# SUPV3L1, ATP-dependent RNA helicase SUPV3L1, mitochondrial in Bos taurus [A0AAF6DLT1]

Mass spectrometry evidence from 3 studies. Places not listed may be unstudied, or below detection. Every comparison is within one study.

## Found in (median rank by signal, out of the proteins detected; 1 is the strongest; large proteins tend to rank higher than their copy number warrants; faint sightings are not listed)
- arcuate nucleus — no. 1600 of 4300 (1 study)
- myoblasts — no. 2400 of 4800 (1 study)
- kidney — no. 2700 of 5200 (1 study)